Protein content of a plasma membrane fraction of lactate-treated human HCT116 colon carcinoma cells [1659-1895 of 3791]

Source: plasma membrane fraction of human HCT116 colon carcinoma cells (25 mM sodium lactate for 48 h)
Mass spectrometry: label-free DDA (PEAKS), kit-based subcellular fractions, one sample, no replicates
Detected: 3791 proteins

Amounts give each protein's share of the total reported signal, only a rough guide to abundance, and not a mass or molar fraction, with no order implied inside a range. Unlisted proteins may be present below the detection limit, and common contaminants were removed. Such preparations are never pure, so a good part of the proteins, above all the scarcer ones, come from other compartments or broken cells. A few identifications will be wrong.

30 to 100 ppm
gene	description	usual location
ACOT9	Acyl-coenzyme A thioesterase 9, mitochondrial	mitochondrion
ACP1	Low molecular weight phosphotyrosine protein phosphatase	cytoplasm
ADA	Adenosine deaminase	cell membrane and cell junction
ADAM15	Disintegrin and metalloproteinase domain-containing protein 15	endomembrane system and cell junction
ADAR	Double-stranded RNA-specific adenosine deaminase	cytoplasm and nucleus
ADGRE2	Adhesion G protein-coupled receptor E2	cell membrane and cell projection
ADPGK	ADP-dependent glucokinase	secreted
AGFG1	Arf-GAP domain and FG repeat-containing protein 1	nucleus and cytoplasmic vesicle
AHNAK2	Protein AHNAK2	nucleus
AK4	Adenylate kinase 4, mitochondrial	mitochondrion
ARHGAP1	Rho GTPase-activating protein 1	cytoplasm
ARL15	ADP-ribosylation factor-like protein 15	
ARL8A	ADP-ribosylation factor-like protein 8A	late endosome membrane and lysosome
ASCC3	Activating signal cointegrator 1 complex subunit 3	nucleus and cytoplasm
ATAD1	Outer mitochondrial transmembrane helix translocase	mitochondrion and peroxisome
ATP2C1	Calcium-transporting ATPase type 2C member 1	Golgi
ATP6V1F	V-type proton ATPase subunit F	cytoplasmic vesicle and secretory vesicle
AUP1	Lipid droplet-regulating VLDL assembly factor AUP1	endoplasmic reticulum and lipid droplet
BAG3	BAG family molecular chaperone regulator 3	nucleus and cytoplasm
BLVRB	Flavin reductase (NADPH)	cytoplasm
BOLA2	BolA-like protein 2	cytoplasm and nucleus
C11orf98	Uncharacterized protein C11orf98	
CAB39	Calcium-binding protein 39	cytoplasm
CD58	Lymphocyte function-associated antigen 3	cell membrane
CDS2	Phosphatidate cytidylyltransferase 2	endoplasmic reticulum
CHCHD4	Mitochondrial intermembrane space import and assembly protein 40	mitochondrion
CIB1	Calcium and integrin-binding protein 1	membrane and cell membrane
CKMT1A	Creatine kinase U-type, mitochondrial	mitochondrion
CLN5	Bis(monoacylglycero)phosphate synthase CLN5	lysosome and membrane
CLPB	Mitochondrial disaggregase	mitochondrion
CLPX	ATP-dependent clpX-like chaperone, mitochondrial	mitochondrion
CMC2	COX assembly mitochondrial protein 2 homolog	mitochondrion
CNDP2	Cytosolic non-specific dipeptidase	cytoplasm
CNN2	Calponin-2	
CNNM2	Metal transporter CNNM2	cell membrane
COPS4	COP9 signalosome complex subunit 4	cytoplasm and nucleus
COX20	Cytochrome c oxidase assembly protein COX20, mitochondrial	mitochondrion
COX7A2L	Cytochrome c oxidase subunit 7A2-like, mitochondrial	mitochondrion
CPNE2	Copine-2	cytoplasm and nucleus
CPSF6	Cleavage and polyadenylation specificity factor subunit 6	nucleus and nucleoplasm
CRKL	Crk-like protein	
CSNK2B	Casein kinase II subunit beta	nucleus
CSPG4	Chondroitin sulfate proteoglycan 4	cell membrane and apical cell membrane
CUL1	Cullin-1	
CUL3	Cullin-3	nucleus and Golgi
CYSTM1	Cysteine-rich and transmembrane domain-containing protein 1	membrane
DCTPP1	dCTP pyrophosphatase 1	mitochondrion and nucleus
DEK	Protein DEK	nucleus
DERL2	Derlin-2	endoplasmic reticulum
DNAJC7	DnaJ homolog subfamily C member 7	cytoplasm and nucleus
DNPH1	5-hydroxymethyl-dUMP N-hydrolase	cytoplasm and nucleus
DPY30	Protein dpy-30 homolog	nucleus and Golgi
DYNC2H1	Cytoplasmic dynein 2 heavy chain 1	cytoplasm and cytoskeleton
ECE1	Endothelin-converting enzyme 1	cell membrane
EFHD2	EF-hand domain-containing protein D2	membrane raft
EIF2A	Eukaryotic translation initiation factor 2A	
EMC2	ER membrane protein complex subunit 2	endoplasmic reticulum
ENPP1	Ectonucleotide pyrophosphatase/phosphodiesterase family member 1	cell membrane and basolateral cell membrane
ENTPD2	Ectonucleoside triphosphate diphosphohydrolase 2	cell membrane and endoplasmic reticulum
ERG28	Ergosterol biosynthetic protein 28 homolog	endoplasmic reticulum
FAM234A	Protein FAM234A	membrane
FAS	Tumor necrosis factor receptor superfamily member 6	cell membrane and membrane raft
FDPS	Farnesyl pyrophosphate synthase	cytoplasm
FIS1	Mitochondrial fission 1 protein	mitochondrion and peroxisome
FKBP8	Peptidyl-prolyl cis-trans isomerase FKBP8	mitochondrion
FLVCR1	Choline/ethanolamine transporter FLVCR1	cell membrane and mitochondrion
GADD45GIP1	Large ribosomal subunit protein mL64	mitochondrion and nucleus
GBF1	Golgi-specific brefeldin A-resistance guanine nucleotide exchange factor 1	Golgi and endoplasmic reticulum
GEMIN5	Gem-associated protein 5	nucleus and nucleoplasm
GLMP	Glycosylated lysosomal membrane protein	lysosome
GNG7	Guanine nucleotide-binding protein G(I)/G(S)/G(O) subunit gamma-7	cell membrane
GNL3	Guanine nucleotide-binding protein-like 3	nucleus and nucleolus
GPC4	Glypican-4	cell membrane and secreted
GRHPR	Glyoxylate reductase/hydroxypyruvate reductase	
GSPT1	Eukaryotic peptide chain release factor GTP-binding subunit ERF3A	
GSS	Glutathione synthetase	
HARS1	Histidine--tRNA ligase, cytoplasmic	cytoplasm
HAT1	Histone acetyltransferase type B catalytic subunit	nucleus and mitochondrion
HK1	Hexokinase-1	mitochondrion and cytoplasm
HMGCS1	Hydroxymethylglutaryl-CoA synthase, cytoplasmic	cytoplasm
HOMER3	Homer protein homolog 3	cytoplasm and postsynaptic density
HSDL2	Hydroxysteroid dehydrogenase-like protein 2	peroxisome and mitochondrion
HUWE1	E3 ubiquitin-protein ligase HUWE1	cytoplasm and nucleus
HYAL2	Hyaluronidase-2	cell membrane
IDH2	Isocitrate dehydrogenase [NADP], mitochondrial	mitochondrion
IDI1	Isopentenyl-diphosphate Delta-isomerase 1	peroxisome
ILK	Scaffold protein ILK	cell junction and focal adhesion
ISG15	Ubiquitin-like protein ISG15	cytoplasm and secreted
KDF1	Keratinocyte differentiation factor 1	cytoplasm and cell junction
KIAA2013	Uncharacterized protein KIAA2013	membrane
KLC1	Kinesin light chain 1	cell projection and growth cone
KPNA4	Importin subunit alpha-3	cytoplasm and nucleus
LDLR	Low-density lipoprotein receptor	cell membrane and membrane
LLPH	Protein LLP homolog	nucleus and nucleolus
LRRC47	Leucine-rich repeat-containing protein 47	
LRRFIP2	Leucine-rich repeat flightless-interacting protein 2	
LUZP1	Leucine zipper protein 1	cytoplasm and cytoskeleton
MAGOHB	Protein mago nashi homolog 2	nucleus
MAGT1	Dolichyl-diphosphooligosaccharide--protein glycosyltransferase subunit MAGT1	cell membrane and endoplasmic reticulum
MAPK1	Mitogen-activated protein kinase 1	cytoplasm and cytoskeleton
MBLAC2	Acyl-coenzyme A thioesterase MBLAC2	endoplasmic reticulum and cell membrane
MICOS13	MICOS complex subunit MIC13	mitochondrion
MINPP1	Multiple inositol polyphosphate phosphatase 1	endoplasmic reticulum and secreted
MMS19	MMS19 nucleotide excision repair protein homolog	nucleus and cytoplasm
MOB1A	MOB kinase activator 1A	
MRPL1	Large ribosomal subunit protein uL1m	mitochondrion
MRPL3	Large ribosomal subunit protein uL3m	mitochondrion
MRPL38	Large ribosomal subunit protein mL38	mitochondrion
MRPL44	Large ribosomal subunit protein mL44	mitochondrion
MRPL50	Large ribosomal subunit protein mL50	mitochondrion
MRPL54	Large ribosomal subunit protein mL54	mitochondrion
MRPS22	Small ribosomal subunit protein mS22	mitochondrion
MRPS23	Small ribosomal subunit protein mS23	mitochondrion
MRPS26	Small ribosomal subunit protein mS26	mitochondrion
MRPS35	Small ribosomal subunit protein mS35	mitochondrion
MRPS9	Small ribosomal subunit protein uS9m	mitochondrion
MT-ATP8	ATP synthase F(0) complex subunit 8	mitochondrion
MTHFD2	Bifunctional methylenetetrahydrofolate dehydrogenase/cyclohydrolase, mitochondrial	mitochondrion
MTOR	Serine/threonine-protein kinase mTOR	lysosome and endoplasmic reticulum
MYBBP1A	Myb-binding protein 1A	cytoplasm and nucleus
MYO1E	Unconventional myosin-Ie	cytoplasm and cytoskeleton
NAXE	NAD(P)H-hydrate epimerase	mitochondrion and secreted
NCEH1	Neutral cholesterol ester hydrolase 1	cell membrane and microsome
NDUFA11	NADH dehydrogenase [ubiquinone] 1 alpha subcomplex subunit 11	mitochondrion
NDUFB5	NADH dehydrogenase [ubiquinone] 1 beta subcomplex subunit 5, mitochondrial	mitochondrion
NDUFS4	NADH dehydrogenase [ubiquinone] iron-sulfur protein 4, mitochondrial	mitochondrion
NEDD8	Ubiquitin-like protein NEDD8	nucleus
NOP58	Nucleolar protein 58	nucleus and nucleolus
NSFL1C	NSFL1 cofactor p47	nucleus and Golgi
NUDT21	Cleavage and polyadenylation specificity factor subunit 5	nucleus and cytoplasm
NUMB	Protein numb homolog	cell membrane and endosome membrane
NUP62	Nuclear pore glycoprotein p62	nucleus and nuclear pore complex
OPA1	Dynamin-like GTPase OPA1, mitochondrial	mitochondrion
OSBP	Oxysterol-binding protein 1	cytoplasm and cytosol
PACSIN2	Protein kinase C and casein kinase substrate in neurons protein 2	cytoplasm and cytoskeleton
PAPSS1	Bifunctional 3'-phosphoadenosine 5'-phosphosulfate synthase 1	
PDS5A	Sister chromatid cohesion protein PDS5 homolog A	nucleus
PEF1	Peflin	cytoplasm and endoplasmic reticulum
PFDN5	Prefoldin subunit 5	nucleus and cytoplasm
PGLS	6-phosphogluconolactonase	cytoplasm
PGM1	Phosphoglucomutase-1	cytoplasm
PIP4P2	Type 2 phosphatidylinositol 4,5-bisphosphate 4-phosphatase	late endosome membrane and lysosome
PITPNB	Phosphatidylinositol transfer protein beta isoform	Golgi and endoplasmic reticulum
PLSCR3	Phospholipid scramblase 3	mitochondrion and nucleus
PPFIA1	Liprin-alpha-1	cytoplasm and cell cortex
PPID	Peptidyl-prolyl cis-trans isomerase D	cytoplasm and nucleus
PPP1R16A	Protein phosphatase 1 regulatory subunit 16A	cell membrane
PRAF2	PRA1 family protein 2	endosome membrane
PRKAR2A	cAMP-dependent protein kinase type II-alpha regulatory subunit	cytoplasm and cell membrane
PROM1	Prominin-1	apical cell membrane and cell projection
PRRC2A	Protein PRRC2A	cytoplasm and nucleus
PRRC2C	Protein PRRC2C	cytoplasm and stress granule
PRSS8	Prostasin	cell membrane and secreted
PTDSS1	Phosphatidylserine synthase 1	endoplasmic reticulum
PTPN11	Tyrosine-protein phosphatase non-receptor type 11	cytoplasm and nucleus
PYCR2	Pyrroline-5-carboxylate reductase 2	cytoplasm and mitochondrion
RAB11FIP1	Rab11 family-interacting protein 1	recycling endosome and cytoplasmic vesicle
RAB23	Ras-related protein Rab-23	cell membrane and cytoplasm
RAB5A	Ras-related protein Rab-5A	cell membrane and early endosome membrane
RAB5B	Ras-related protein Rab-5B	cell membrane and early endosome membrane
RAB6D	Ras-related protein Rab-6D	
RBM39	RNA-binding protein 39	nucleus
RBM4	RNA-binding protein 4	nucleus and nucleolus
RELL1	RELT-like protein 1	cell membrane
RHOBTB3	Rho-related BTB domain-containing protein 3	Golgi
RRAGC	Ras-related GTP-binding protein C	cytoplasm and nucleus
RRP1B	Ribosomal RNA processing protein 1 homolog B	nucleus and nucleolus
SDC4	Syndecan-4	membrane and secreted
SDHB	Succinate dehydrogenase [ubiquinone] iron-sulfur subunit, mitochondrial	mitochondrion
SEC62	Translocation protein SEC62	endoplasmic reticulum
SELENOI	Ethanolaminephosphotransferase 1	endoplasmic reticulum
SEPTIN6	Septin-6	cytoplasm and cytoskeleton
SERPINB5	Serpin B5	secreted and extracellular space
SIGMAR1	Sigma non-opioid intracellular receptor 1	nucleus and cytoplasmic vesicle
SLC11A2	Natural resistance-associated macrophage protein 2	early endosome membrane and apical cell membrane
SLC12A7	Solute carrier family 12 member 7	cell membrane
SLC30A1	Proton-coupled zinc antiporter SLC30A1	cell membrane and basolateral cell membrane
SLC35B2	Adenosine 3'-phospho 5'-phosphosulfate transporter 1	Golgi
SLC35F2	Solute carrier family 35 member F2	membrane
SLC6A6	Sodium- and chloride-dependent taurine transporter	cell membrane
SLC7A1	High affinity cationic amino acid transporter 1	cell membrane
SLCO4A1	Solute carrier organic anion transporter family member 4A1	cell membrane
SLK	STE20-like serine/threonine-protein kinase	cytoplasm
SMARCC1	SWI/SNF complex subunit SMARCC1	nucleus and cytoplasm
SMC3	Structural maintenance of chromosomes protein 3	nucleus and chromosome
SMC4	Structural maintenance of chromosomes protein 4	nucleus and cytoplasm
SMN1	Survival motor neuron protein	nucleus and gem
SMNDC1	Survival of motor neuron-related-splicing factor 30	nucleus and cajal body
SNCG	Gamma-synuclein	cytoplasm and perinuclear region
SNRPC	U1 small nuclear ribonucleoprotein C	nucleus
SNRPG	Small nuclear ribonucleoprotein G	cytoplasm and cytosol
SNRPGP15	Putative small nuclear ribonucleoprotein G-like protein 15	nucleus
SNX3	Sorting nexin-3	early endosome and cytoplasmic vesicle
SNX5	Sorting nexin-5	endosome and early endosome
SNX6	Sorting nexin-6	early endosome and early endosome membrane
SPNS1	Protein spinster homolog 1	lysosome and mitochondrion
SPRYD7	SPRY domain-containing protein 7	
SRSF6	Serine/arginine-rich splicing factor 6	nucleus
SRSF9	Serine/arginine-rich splicing factor 9	nucleus
STX10	Syntaxin-10	Golgi
STX3	Syntaxin-3	apical cell membrane and nucleus
SUCLG1	Succinate--CoA ligase [ADP/GDP-forming] subunit alpha, mitochondrial	mitochondrion
SUMO1	Small ubiquitin-related modifier 1	nucleus and cytoplasm
TBL2	Transducin beta-like protein 2	
TGOLN2	Trans-Golgi network integral membrane protein 2	cell membrane and Golgi
TMEM109	Voltage-gated monoatomic cation channel TMEM109	nucleus and endoplasmic reticulum
TMEM192	Transmembrane protein 192	lysosome and late endosome
TMEM205	Transmembrane protein 205	membrane
TNFRSF10B	Tumor necrosis factor receptor superfamily member 10B	membrane
TNPO3	Transportin-3	nucleus and cytoplasm
TPR	Nucleoprotein TPR	nucleus and nuclear pore complex
TSFM	Elongation factor Ts, mitochondrial	mitochondrion
TSG101	Tumor susceptibility gene 101 protein	cytoplasm and early endosome membrane
UBA5	Ubiquitin-like modifier-activating enzyme 5	cytoplasm and nucleus
UBE2M	NEDD8-conjugating enzyme Ubc12	
UBE2O	(E3-independent) E2 ubiquitin-conjugating enzyme	cytoplasm and nucleus
UBXN1	UBX domain-containing protein 1	cytoplasm
UCHL5	Ubiquitin carboxyl-terminal hydrolase isozyme L5	cytoplasm and nucleus
VPS4A	Vacuolar protein sorting-associated protein 4A	late endosome membrane and midbody
WDR48	WD repeat-containing protein 48	nucleus and cytoplasm
XPO7	Exportin-7	cytoplasm and nucleus
XRCC1	DNA repair protein XRCC1	nucleus and chromosome
ZDHHC20	Palmitoyltransferase ZDHHC20	Golgi and cell membrane
ZNF207	BUB3-interacting and GLEBS motif-containing protein ZNF207	nucleus and chromosome
ZNF638	Zinc finger protein 638	nucleus
ZW10	Centromere/kinetochore protein zw10 homolog	cytoplasm and endoplasmic reticulum

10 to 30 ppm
symbol	protein name	usual location
ABRACL	Costars family protein ABRACL	
ATP6AP2	Renin receptor	endoplasmic reticulum and lysosome
DNMBP	Dynamin-binding protein	cytoplasm and Golgi
GALNT7	N-acetylgalactosaminyltransferase 7	Golgi
GOPC	Golgi-associated PDZ and coiled-coil motif-containing protein	cytoplasm and Golgi
HPRT1	Hypoxanthine-guanine phosphoribosyltransferase	cytoplasm
NDUFS5	NADH dehydrogenase [ubiquinone] iron-sulfur protein 5	mitochondrion
POLR2H	DNA-directed RNA polymerases I, II, and III subunit RPABC3	nucleus and nucleolus
SLC27A2	Long-chain fatty acid transport protein 2	endoplasmic reticulum and peroxisome
SULT1A1	Sulfotransferase 1A1	cytoplasm
TUBA1A	Tubulin alpha-1A chain	cytoplasm and cytoskeleton